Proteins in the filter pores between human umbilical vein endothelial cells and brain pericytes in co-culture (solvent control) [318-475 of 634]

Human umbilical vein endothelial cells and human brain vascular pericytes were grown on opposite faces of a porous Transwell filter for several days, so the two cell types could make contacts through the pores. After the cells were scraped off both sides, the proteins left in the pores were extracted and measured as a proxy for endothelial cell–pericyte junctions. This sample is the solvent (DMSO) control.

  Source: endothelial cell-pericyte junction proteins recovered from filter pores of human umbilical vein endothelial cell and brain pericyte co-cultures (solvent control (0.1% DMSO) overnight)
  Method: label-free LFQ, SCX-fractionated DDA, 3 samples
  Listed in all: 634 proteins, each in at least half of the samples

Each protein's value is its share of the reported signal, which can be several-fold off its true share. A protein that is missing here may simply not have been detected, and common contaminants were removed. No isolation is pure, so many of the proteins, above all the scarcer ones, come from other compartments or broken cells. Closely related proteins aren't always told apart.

{"Rank": 318, "Gene": "SEPTIN9", "Accession": "Q9UHD8", "Abundance (%)": 0.018, "Annotated in": "cytoplasm and cytoskeleton"}
{"Rank": 319, "Gene": "CTNNB1", "Accession": "P35222", "Abundance (%)": 0.018, "Annotated in": "cytoplasm and nucleus"}
{"Rank": 320, "Gene": "ANXA6", "Accession": "P08133", "Abundance (%)": 0.018, "Annotated in": "cytoplasm and melanosome"}
{"Rank": 321, "Gene": "EIF2A", "Accession": "Q9BY44", "Abundance (%)": 0.018, "Annotated in": ""}
{"Rank": 322, "Gene": "OGFR", "Accession": "Q9NZT2", "Abundance (%)": 0.018, "Annotated in": "cytoplasm and nucleus"}
{"Rank": 323, "Gene": "EEF1D", "Accession": "P29692", "Abundance (%)": 0.018, "Annotated in": "nucleus"}
{"Rank": 324, "Gene": "LMNB1", "Accession": "P20700", "Abundance (%)": 0.018, "Annotated in": "nucleus"}
{"Rank": 325, "Gene": "PAICS", "Accession": "P22234", "Abundance (%)": 0.018, "Annotated in": ""}
{"Rank": 326, "Gene": "HNRNPM", "Accession": "P52272", "Abundance (%)": 0.018, "Annotated in": "nucleus and nucleolus"}
{"Rank": 327, "Gene": "JPT1", "Accession": "Q9UK76", "Abundance (%)": 0.018, "Annotated in": "nucleus and cytoplasm"}
{"Rank": 328, "Gene": "TARS1", "Accession": "P26639", "Abundance (%)": 0.017, "Annotated in": "cytoplasm"}
{"Rank": 329, "Gene": "PEBP1", "Accession": "P30086", "Abundance (%)": 0.017, "Annotated in": "cytoplasm"}
{"Rank": 330, "Gene": "MXRA7", "Accession": "P84157", "Abundance (%)": 0.017, "Annotated in": "membrane"}
{"Rank": 331, "Gene": "ATP5F1A", "Accession": "P25705", "Abundance (%)": 0.017, "Annotated in": "mitochondrion and cell membrane"}
{"Rank": 332, "Gene": "COL1A2", "Accession": "P08123", "Abundance (%)": 0.017, "Annotated in": "secreted and extracellular space"}
{"Rank": 333, "Gene": "FLNB", "Accession": "O75369", "Abundance (%)": 0.017, "Annotated in": "cytoplasm and cell cortex"}
{"Rank": 334, "Gene": "PFKP", "Accession": "Q01813", "Abundance (%)": 0.017, "Annotated in": "cytoplasm"}
{"Rank": 335, "Gene": "ENSA", "Accession": "O43768", "Abundance (%)": 0.017, "Annotated in": "cytoplasm"}
{"Rank": 336, "Gene": "ITPA", "Accession": "Q9BY32", "Abundance (%)": 0.017, "Annotated in": "cytoplasm"}
{"Rank": 337, "Gene": "MTHFD1", "Accession": "P11586", "Abundance (%)": 0.017, "Annotated in": "cytoplasm"}
{"Rank": 338, "Gene": "EPS8", "Accession": "Q12929", "Abundance (%)": 0.017, "Annotated in": "cytoplasm and cell cortex"}
{"Rank": 339, "Gene": "RABEP2", "Accession": "Q9H5N1", "Abundance (%)": 0.017, "Annotated in": "cytoplasm and early endosome"}
{"Rank": 340, "Gene": "SH3KBP1", "Accession": "Q96B97", "Abundance (%)": 0.017, "Annotated in": "cytoplasm and cytoskeleton"}
{"Rank": 341, "Gene": "MYH11", "Accession": "P35749", "Abundance (%)": 0.017, "Annotated in": "melanosome"}
{"Rank": 342, "Gene": "CAPG", "Accession": "P40121", "Abundance (%)": 0.017, "Annotated in": "nucleus and cytoplasm"}
{"Rank": 343, "Gene": "IGFBP7", "Accession": "Q16270", "Abundance (%)": 0.016, "Annotated in": "secreted"}
{"Rank": 344, "Gene": "ATG3", "Accession": "Q9NT62", "Abundance (%)": 0.016, "Annotated in": "cytoplasm"}
{"Rank": 345, "Gene": "CACYBP", "Accession": "Q9HB71", "Abundance (%)": 0.016, "Annotated in": "nucleus and cytoplasm"}
{"Rank": 346, "Gene": "FBN1", "Accession": "P35555", "Abundance (%)": 0.016, "Annotated in": "secreted and extracellular space"}
{"Rank": 347, "Gene": "SF3A1", "Accession": "Q15459", "Abundance (%)": 0.016, "Annotated in": "nucleus"}
{"Rank": 348, "Gene": "CDV3", "Accession": "Q9UKY7", "Abundance (%)": 0.016, "Annotated in": "cytoplasm"}
{"Rank": 349, "Gene": "TMA7", "Accession": "Q9Y2S6", "Abundance (%)": 0.016, "Annotated in": ""}
{"Rank": 350, "Gene": "EEA1", "Accession": "Q15075", "Abundance (%)": 0.015, "Annotated in": "cytoplasm and early endosome membrane"}
{"Rank": 351, "Gene": "SWAP70", "Accession": "Q9UH65", "Abundance (%)": 0.015, "Annotated in": "cytoplasm and cell membrane"}
{"Rank": 352, "Gene": "PDS5B", "Accession": "Q9NTI5", "Abundance (%)": 0.015, "Annotated in": "nucleus"}
{"Rank": 353, "Gene": "PSMC2", "Accession": "P35998", "Abundance (%)": 0.015, "Annotated in": "cytoplasm"}
{"Rank": 354, "Gene": "FXR1", "Accession": "P51114", "Abundance (%)": 0.015, "Annotated in": "cytoplasm and cytoplasmic ribonucleoprotein granule"}
{"Rank": 355, "Gene": "CLTC", "Accession": "Q00610", "Abundance (%)": 0.015, "Annotated in": "cytoplasmic vesicle membrane and membrane"}
{"Rank": 356, "Gene": "SERBP1", "Accession": "Q8NC51", "Abundance (%)": 0.015, "Annotated in": "cytoplasm and nucleus"}
{"Rank": 357, "Gene": "FLYWCH2", "Accession": "Q96CP2", "Abundance (%)": 0.015, "Annotated in": ""}
{"Rank": 358, "Gene": "CRK", "Accession": "P46108", "Abundance (%)": 0.015, "Annotated in": "cytoplasm and cell membrane"}
{"Rank": 359, "Gene": "DYNC1LI2", "Accession": "O43237", "Abundance (%)": 0.015, "Annotated in": "cytoplasm and cytoskeleton"}
{"Rank": 360, "Gene": "MAGED2", "Accession": "Q9UNF1", "Abundance (%)": 0.015, "Annotated in": ""}
{"Rank": 361, "Gene": "SSB", "Accession": "P05455", "Abundance (%)": 0.015, "Annotated in": "nucleus"}
{"Rank": 362, "Gene": "EFHD2", "Accession": "Q96C19", "Abundance (%)": 0.015, "Annotated in": "membrane raft"}
{"Rank": 363, "Gene": "FUBP3", "Accession": "Q96I24", "Abundance (%)": 0.015, "Annotated in": "nucleus"}
{"Rank": 364, "Gene": "ATP5PD", "Accession": "O75947", "Abundance (%)": 0.015, "Annotated in": "mitochondrion"}
{"Rank": 365, "Gene": "HNRNPA2B1", "Accession": "P22626", "Abundance (%)": 0.014, "Annotated in": "nucleus and nucleoplasm"}
{"Rank": 366, "Gene": "NUFIP2", "Accession": "Q7Z417", "Abundance (%)": 0.014, "Annotated in": "nucleus and cytoplasm"}
{"Rank": 367, "Gene": "LIMA1", "Accession": "Q9UHB6", "Abundance (%)": 0.014, "Annotated in": "cytoplasm and cell junction"}
{"Rank": 368, "Gene": "PPP6R3", "Accession": "Q5H9R7", "Abundance (%)": 0.014, "Annotated in": "cytoplasm and nucleus"}
{"Rank": 369, "Gene": "RPS2", "Accession": "P15880", "Abundance (%)": 0.014, "Annotated in": "cytoplasm and nucleus"}
{"Rank": 370, "Gene": "PSMD9", "Accession": "O00233", "Abundance (%)": 0.014, "Annotated in": ""}
{"Rank": 371, "Gene": "XRCC6", "Accession": "P12956", "Abundance (%)": 0.014, "Annotated in": "nucleus and chromosome"}
{"Rank": 372, "Gene": "MACF1", "Accession": "Q9UPN3", "Abundance (%)": 0.014, "Annotated in": "cytoplasm and cytoskeleton"}
{"Rank": 373, "Gene": "SACM1L", "Accession": "Q9NTJ5", "Abundance (%)": 0.014, "Annotated in": "endoplasmic reticulum and Golgi"}
{"Rank": 374, "Gene": "EDF1", "Accession": "O60869", "Abundance (%)": 0.014, "Annotated in": "cytoplasm and nucleus"}
{"Rank": 375, "Gene": "DMD", "Accession": "P11532", "Abundance (%)": 0.014, "Annotated in": "cell membrane and sarcolemma"}
{"Rank": 376, "Gene": "SNRNP70", "Accession": "P08621", "Abundance (%)": 0.014, "Annotated in": "nucleus and nucleoplasm"}
{"Rank": 377, "Gene": "PAFAH1B3", "Accession": "Q15102", "Abundance (%)": 0.014, "Annotated in": "cytoplasm"}
{"Rank": 378, "Gene": "PARP1", "Accession": "P09874", "Abundance (%)": 0.014, "Annotated in": "chromosome and nucleus"}
{"Rank": 379, "Gene": "PAPSS2", "Accession": "O95340", "Abundance (%)": 0.013, "Annotated in": ""}
{"Rank": 380, "Gene": "HNRNPH3", "Accession": "P31942", "Abundance (%)": 0.013, "Annotated in": "nucleus"}
{"Rank": 381, "Gene": "TXNL1", "Accession": "O43396", "Abundance (%)": 0.013, "Annotated in": "cytoplasm and nucleus"}
{"Rank": 382, "Gene": "SRSF9", "Accession": "Q13242", "Abundance (%)": 0.013, "Annotated in": "nucleus"}
{"Rank": 383, "Gene": "CAPZB", "Accession": "P47756", "Abundance (%)": 0.013, "Annotated in": "cytoplasm and cytoskeleton"}
{"Rank": 384, "Gene": "CAVIN2", "Accession": "O95810", "Abundance (%)": 0.013, "Annotated in": "cytoplasm and cytosol"}
{"Rank": 385, "Gene": "CCT7", "Accession": "Q99832", "Abundance (%)": 0.013, "Annotated in": "cytoplasm"}
{"Rank": 386, "Gene": "NME1/NME2P1/NME2", "Accession": "P15531", "Abundance (%)": 0.013, "Annotated in": "cytoplasm and nucleus"}
{"Rank": 387, "Gene": "UBE2L3", "Accession": "P68036", "Abundance (%)": 0.013, "Annotated in": "nucleus and cytoplasm"}
{"Rank": 388, "Gene": "YBX1", "Accession": "P67809", "Abundance (%)": 0.013, "Annotated in": "cytoplasm and nucleus"}
{"Rank": 389, "Gene": "SH3BGRL3", "Accession": "Q9H299", "Abundance (%)": 0.013, "Annotated in": "cytoplasm and cytosol"}
{"Rank": 390, "Gene": "FAS", "Accession": "P25445", "Abundance (%)": 0.013, "Annotated in": "cell membrane and membrane raft"}
{"Rank": 391, "Gene": "EEF1G", "Accession": "P26641", "Abundance (%)": 0.012, "Annotated in": ""}
{"Rank": 392, "Gene": "SLC7A5", "Accession": "Q01650", "Abundance (%)": 0.012, "Annotated in": "apical cell membrane and cell membrane"}
{"Rank": 393, "Gene": "DCTN1", "Accession": "Q14203", "Abundance (%)": 0.012, "Annotated in": "cytoplasm and cytoskeleton"}
{"Rank": 394, "Gene": "RPN1", "Accession": "P04843", "Abundance (%)": 0.012, "Annotated in": "endoplasmic reticulum and melanosome"}
{"Rank": 395, "Gene": "RBX1", "Accession": "P62877", "Abundance (%)": 0.012, "Annotated in": "cytoplasm and nucleus"}
{"Rank": 396, "Gene": "SVIL", "Accession": "O95425", "Abundance (%)": 0.012, "Annotated in": "cell membrane and cytoplasm"}
{"Rank": 397, "Gene": "ACBD3", "Accession": "Q9H3P7", "Abundance (%)": 0.012, "Annotated in": "Golgi and mitochondrion"}
{"Rank": 398, "Gene": "ITGA3", "Accession": "P26006", "Abundance (%)": 0.012, "Annotated in": "cell membrane and cell projection"}
{"Rank": 399, "Gene": "ETFB", "Accession": "P38117", "Abundance (%)": 0.012, "Annotated in": "mitochondrion"}
{"Rank": 400, "Gene": "CSRP2", "Accession": "Q16527", "Abundance (%)": 0.012, "Annotated in": "nucleus"}
{"Rank": 401, "Gene": "PSMC1", "Accession": "P62191", "Abundance (%)": 0.012, "Annotated in": "cytoplasm and nucleus"}
{"Rank": 402, "Gene": "TXLNA", "Accession": "P40222", "Abundance (%)": 0.011, "Annotated in": ""}
{"Rank": 403, "Gene": "MYOF", "Accession": "Q9NZM1", "Abundance (%)": 0.011, "Annotated in": "cell membrane and nucleus"}
{"Rank": 404, "Gene": "AIP", "Accession": "O00170", "Abundance (%)": 0.011, "Annotated in": "cytoplasm"}
{"Rank": 405, "Gene": "SLMAP", "Accession": "Q14BN4", "Abundance (%)": 0.011, "Annotated in": "cell membrane and sarcolemma"}
{"Rank": 406, "Gene": "WASHC2C/WASHC2A", "Accession": "Q9Y4E1", "Abundance (%)": 0.011, "Annotated in": "early endosome membrane and cell membrane"}
{"Rank": 407, "Gene": "SARS1", "Accession": "P49591", "Abundance (%)": 0.011, "Annotated in": "cytoplasm and nucleus"}
{"Rank": 408, "Gene": "AHNAK2", "Accession": "Q8IVF2", "Abundance (%)": 0.011, "Annotated in": "nucleus"}
{"Rank": 409, "Gene": "DARS1", "Accession": "P14868", "Abundance (%)": 0.011, "Annotated in": "cytoplasm and cytosol"}
{"Rank": 410, "Gene": "MYLK", "Accession": "Q15746", "Abundance (%)": 0.011, "Annotated in": "cytoplasm and cell projection"}
{"Rank": 411, "Gene": "HSPA4", "Accession": "P34932", "Abundance (%)": 0.011, "Annotated in": "cytoplasm"}
{"Rank": 412, "Gene": "RABGGTB", "Accession": "P53611", "Abundance (%)": 0.011, "Annotated in": ""}
{"Rank": 413, "Gene": "NRBP1", "Accession": "Q9UHY1", "Abundance (%)": 0.011, "Annotated in": "cytoplasm and cell cortex"}
{"Rank": 414, "Gene": "HNRNPA3", "Accession": "P51991", "Abundance (%)": 0.011, "Annotated in": "nucleus"}
{"Rank": 415, "Gene": "PDAP1", "Accession": "Q13442", "Abundance (%)": 0.011, "Annotated in": ""}
{"Rank": 416, "Gene": "YTHDF3/YTHDF1", "Accession": "Q7Z739", "Abundance (%)": 0.01, "Annotated in": "cytoplasm and cytosol"}
{"Rank": 417, "Gene": "CDH13", "Accession": "P55290", "Abundance (%)": 0.01, "Annotated in": "cell membrane and cytoplasm"}
{"Rank": 418, "Gene": "DBI", "Accession": "P07108", "Abundance (%)": 0.01, "Annotated in": "endoplasmic reticulum and Golgi"}
{"Rank": 419, "Gene": "IK", "Accession": "Q13123", "Abundance (%)": 0.01, "Annotated in": "nucleus and nucleoplasm"}
{"Rank": 420, "Gene": "SNX3", "Accession": "O60493", "Abundance (%)": 0.01, "Annotated in": "early endosome and cytoplasmic vesicle"}
{"Rank": 421, "Gene": "GRPEL1", "Accession": "Q9HAV7", "Abundance (%)": 0.01, "Annotated in": "mitochondrion"}
{"Rank": 422, "Gene": "MAP1A", "Accession": "P78559", "Abundance (%)": 0.01, "Annotated in": "cytoplasm and cytoskeleton"}
{"Rank": 423, "Gene": "RPL5", "Accession": "P46777", "Abundance (%)": 0.01, "Annotated in": "cytoplasm and nucleus"}
{"Rank": 424, "Gene": "INF2", "Accession": "Q27J81", "Abundance (%)": 0.01, "Annotated in": "cytoplasm and perinuclear region"}
{"Rank": 425, "Gene": "TUBB6", "Accession": "Q9BUF5", "Abundance (%)": 0.01, "Annotated in": "cytoplasm and cytoskeleton"}
{"Rank": 426, "Gene": "TFG", "Accession": "C9JTY3", "Abundance (%)": 0.01, "Annotated in": ""}
{"Rank": 427, "Gene": "PGM1", "Accession": "P36871", "Abundance (%)": 0.01, "Annotated in": "cytoplasm"}
{"Rank": 428, "Gene": "SNRPD2", "Accession": "P62316", "Abundance (%)": 0.01, "Annotated in": "cytoplasm and cytosol"}
{"Rank": 429, "Gene": "PGD", "Accession": "P52209", "Abundance (%)": 0.01, "Annotated in": "cytoplasm"}
{"Rank": 430, "Gene": "SGTA", "Accession": "O43765", "Abundance (%)": 0.01, "Annotated in": "cytoplasm and nucleus"}
{"Rank": 431, "Gene": "REXO2", "Accession": "Q9Y3B8", "Abundance (%)": 0.0099, "Annotated in": "mitochondrion and cytoplasm"}
{"Rank": 432, "Gene": "UNC45A", "Accession": "Q9H3U1", "Abundance (%)": 0.0099, "Annotated in": "cytoplasm and perinuclear region"}
{"Rank": 433, "Gene": "CNPY3", "Accession": "Q9BT09", "Abundance (%)": 0.0099, "Annotated in": "endoplasmic reticulum"}
{"Rank": 434, "Gene": "ADA", "Accession": "P00813", "Abundance (%)": 0.0098, "Annotated in": "cell membrane and cell junction"}
{"Rank": 435, "Gene": "HARS1", "Accession": "P12081", "Abundance (%)": 0.0098, "Annotated in": "cytoplasm"}
{"Rank": 436, "Gene": "HTRA1", "Accession": "Q92743", "Abundance (%)": 0.0098, "Annotated in": "cell membrane and secreted"}
{"Rank": 437, "Gene": "ANXA4", "Accession": "P09525", "Abundance (%)": 0.0097, "Annotated in": "zymogen granule membrane"}
{"Rank": 438, "Gene": "RTF2", "Accession": "Q9BY42", "Abundance (%)": 0.0097, "Annotated in": "chromosome"}
{"Rank": 439, "Gene": "CAPZA2", "Accession": "P47755", "Abundance (%)": 0.0097, "Annotated in": ""}
{"Rank": 440, "Gene": "SSBP1", "Accession": "Q04837", "Abundance (%)": 0.0096, "Annotated in": "mitochondrion"}
{"Rank": 441, "Gene": "PSMC3", "Accession": "P17980", "Abundance (%)": 0.0096, "Annotated in": "cytoplasm and nucleus"}
{"Rank": 442, "Gene": "CORO1C", "Accession": "Q9ULV4", "Abundance (%)": 0.0096, "Annotated in": "cell membrane and cell projection"}
{"Rank": 443, "Gene": "HDLBP", "Accession": "Q00341", "Abundance (%)": 0.0096, "Annotated in": "cytoplasm and nucleus"}
{"Rank": 444, "Gene": "DCTN2", "Accession": "Q13561", "Abundance (%)": 0.0096, "Annotated in": "cytoplasm and cytoskeleton"}
{"Rank": 445, "Gene": "NASP", "Accession": "P49321", "Abundance (%)": 0.0095, "Annotated in": "cytoplasm and nucleus"}
{"Rank": 446, "Gene": "TNKS1BP1", "Accession": "Q9C0C2", "Abundance (%)": 0.0094, "Annotated in": "nucleus and cytoplasm"}
{"Rank": 447, "Gene": "STK10", "Accession": "O94804", "Abundance (%)": 0.0094, "Annotated in": "cell membrane"}
{"Rank": 448, "Gene": "CLIP1", "Accession": "P30622", "Abundance (%)": 0.0094, "Annotated in": "cytoplasm and cytoskeleton"}
{"Rank": 449, "Gene": "CHMP5", "Accession": "Q9NZZ3", "Abundance (%)": 0.0093, "Annotated in": "cytoplasm and cytosol"}
{"Rank": 450, "Gene": "PNN", "Accession": "Q9H307", "Abundance (%)": 0.0092, "Annotated in": "nucleus and cell junction"}
{"Rank": 451, "Gene": "EFHD1", "Accession": "Q9BUP0", "Abundance (%)": 0.0092, "Annotated in": "mitochondrion"}
{"Rank": 452, "Gene": "UBA1", "Accession": "P22314", "Abundance (%)": 0.0092, "Annotated in": "cytoplasm and mitochondrion"}
{"Rank": 453, "Gene": "VAT1", "Accession": "Q99536", "Abundance (%)": 0.0092, "Annotated in": "cytoplasm and mitochondrion"}
{"Rank": 454, "Gene": "VBP1", "Accession": "P61758", "Abundance (%)": 0.0092, "Annotated in": "cytoplasm and nucleus"}
{"Rank": 455, "Gene": "TALDO1", "Accession": "P37837", "Abundance (%)": 0.0091, "Annotated in": "nucleus and cytoplasm"}
{"Rank": 456, "Gene": "YAP1", "Accession": "P46937", "Abundance (%)": 0.009, "Annotated in": "cytoplasm and nucleus"}
{"Rank": 457, "Gene": "SEPTIN7", "Accession": "Q16181", "Abundance (%)": 0.0089, "Annotated in": "cytoplasm and chromosome"}
{"Rank": 458, "Gene": "FILIP1L", "Accession": "Q4L180", "Abundance (%)": 0.0088, "Annotated in": "cytoplasm and membrane"}
{"Rank": 459, "Gene": "PODXL", "Accession": "O00592", "Abundance (%)": 0.0088, "Annotated in": "apical cell membrane and cell projection"}
{"Rank": 460, "Gene": "CCT6A", "Accession": "P40227", "Abundance (%)": 0.0087, "Annotated in": "cytoplasm"}
{"Rank": 461, "Gene": "ATP2B4", "Accession": "P23634", "Abundance (%)": 0.0087, "Annotated in": "cell membrane and cell projection"}
{"Rank": 462, "Gene": "PDLIM1", "Accession": "O00151", "Abundance (%)": 0.0087, "Annotated in": "cytoplasm and cytoskeleton"}
{"Rank": 463, "Gene": "COL6A1", "Accession": "P12109", "Abundance (%)": 0.0086, "Annotated in": "secreted and extracellular space"}
{"Rank": 464, "Gene": "ABCF1", "Accession": "Q8NE71", "Abundance (%)": 0.0086, "Annotated in": "cytoplasm and nucleus"}
{"Rank": 465, "Gene": "NUCB2", "Accession": "P80303", "Abundance (%)": 0.0085, "Annotated in": "Golgi and membrane"}
{"Rank": 466, "Gene": "PRRC2C", "Accession": "Q9Y520", "Abundance (%)": 0.0085, "Annotated in": "cytoplasm and stress granule"}
{"Rank": 467, "Gene": "FUBP1", "Accession": "Q96AE4", "Abundance (%)": 0.0084, "Annotated in": "nucleus"}
{"Rank": 468, "Gene": "CAD", "Accession": "P27708", "Abundance (%)": 0.0084, "Annotated in": "cytoplasm and nucleus"}
{"Rank": 469, "Gene": "SF3B2", "Accession": "Q13435", "Abundance (%)": 0.0084, "Annotated in": "nucleus"}
{"Rank": 470, "Gene": "EEF1B2", "Accession": "P24534", "Abundance (%)": 0.0083, "Annotated in": ""}
{"Rank": 471, "Gene": "FAM136A", "Accession": "Q96C01", "Abundance (%)": 0.0083, "Annotated in": ""}
{"Rank": 472, "Gene": "DHX15", "Accession": "O43143", "Abundance (%)": 0.0082, "Annotated in": "nucleus and nucleolus"}
{"Rank": 473, "Gene": "CLIC4", "Accession": "Q9Y696", "Abundance (%)": 0.0081, "Annotated in": "cytoplasm and cytoskeleton"}
{"Rank": 474, "Gene": "SF3B4", "Accession": "Q15427", "Abundance (%)": 0.0081, "Annotated in": "nucleus"}
{"Rank": 475, "Gene": "COL5A2", "Accession": "P05997", "Abundance (%)": 0.0081, "Annotated in": "secreted and extracellular space"}